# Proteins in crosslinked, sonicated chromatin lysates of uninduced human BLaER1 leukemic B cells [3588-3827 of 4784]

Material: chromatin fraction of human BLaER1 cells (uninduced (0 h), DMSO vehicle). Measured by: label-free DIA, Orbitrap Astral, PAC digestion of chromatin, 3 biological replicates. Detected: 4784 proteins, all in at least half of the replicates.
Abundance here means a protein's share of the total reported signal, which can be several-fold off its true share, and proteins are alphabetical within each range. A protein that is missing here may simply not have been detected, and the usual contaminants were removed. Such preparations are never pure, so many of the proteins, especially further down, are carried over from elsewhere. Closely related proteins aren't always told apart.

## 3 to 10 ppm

- AFG2A
- AHCYL2
- AK3
- AMFR
- ANAPC2
- ANKMY2
- APP
- ARMCX3
- ARRDC1
- BPNT2
- BRD7
- C11orf54
- C19orf25
- CARNMT1
- CDK7
- CENPM
- CFAP298
- CHCHD1
- CHLSN
- CHTF8
- COMMD5
- CPNE2
- CPNE7
- DCAF8
- DDX49
- DGCR8
- DNAJB12
- DNAJC3
- EDRF1
- EI24
- EIF2D
- EVI2B
- F8A1
- FAH
- FARS2
- FBXO22
- FGFR1OP2
- FIBP
- FMC1
- GAK
- GFM2
- GGPS1
- GHITM
- GLT8D1
- GMEB2
- GOLGA7
- GPATCH8
- GRIPAP1
- GTPBP3
- HACD2
- HEATR5B
- HMGCL
- HSBP1
- IBA57
- IFIT3
- ILK
- IRGQ
- KIF20B
- KPNA6
- LEMD2
- LIMD1
- LIMD2
- MALT1
- MBD2
- MEA1
- MED1
- MEF2D
- METTL1
- MLLT1
- MPHOSPH6
- MT-ND5
- MTR
- MYO5A
- NAT1
- NECAP2
- NFYC
- NLE1
- NME7
- NOA1
- NOL10
- NSD3
- NSDHL
- NUDT9
- OGFRL1
- PAN3
- PAPOLG
- PDE6D
- PDIA2
- PDLIM5
- PDPR
- PHKG2
- POFUT1
- PPM1B
- PPP2R5A
- PTRHD1
- Q6ZSR9, Uncharacterized protein FLJ45252
- RAB11FIP1
- RBM15B
- REEP4
- RER1
- RICTOR
- RILPL2
- RING1
- RIOX1
- RPF1
- SATB1
- SDE2
- SGPL1
- SH3PXD2B
- SKA3
- SLC25A12
- SLC44A2
- SLC4A7
- SLC7A1
- SMC6
- SNTB1
- SNTB2
- SORBS3
- SPATS2L
- SRCAP
- STX16
- STX17
- STX18
- SYNGR1
- TASOR
- TNPO2
- TP53BP2
- TRAF3IP2
- TRIO
- TRIP4
- TRNT1
- TSEN34
- UBE2A
- UBQLN2
- UNC119
- VTI1B
- VWA8
- XPNPEP3
- XPO4
- YTHDF1
- ZBTB33
- ZDHHC13
- ZNF24
- ZNF8
- ZWINT

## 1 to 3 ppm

- AACS
- ACBD6
- ACOT8
- ACSS1
- ACTR10
- ANKRD40
- AP1S2
- APAF1
- ATAD3B
- ATP6AP1
- B2M
- BLOC1S4
- CAP2
- CARD19
- CASP6
- CCNA2
- CENPF
- CEP55
- COA3
- COG3
- COG8
- COMMD1
- CTSB
- CXorf38
- DBT
- DHX37
- DSN1
- ENOPH1
- ERCC2
- ERF
- ERGIC3
- ETFDH
- EXOC5
- F11R
- FMNL2
- FTO
- GET4
- GOLGA4
- GPALPP1
- GRAMD1A
- GSK3A
- HAUS5
- HELZ
- HIP1
- INTS14
- IRF3
- KDM1B
- KGD4
- KNL1
- LAIR1
- LDLRAP1
- LLGL1
- LONP2
- MAP7D1
- MED6
- MPHOSPH8
- MRPS14
- MUCL1
- NAA38
- NKTR
- NR2C2AP
- NSMAF
- PARP10
- PARP14
- PAX5
- PCBD1
- PDK1
- PHACTR3
- PI4KB
- PIK3CG
- PRKAB1
- PRR12
- RABGEF1
- RAVER2
- RLIG1
- SCARB1
- SEC24D
- SEPTIN8
- SETX
- SKA2
- SMG6
- STIM2
- TAP2
- TARBP2
- TBK1
- TCIRG1
- UBE2G1
- UBE2R2
- UNK
- UROD
- USP34
- UTP25
- ZC3H8
- ZMAT2
- ZWILCH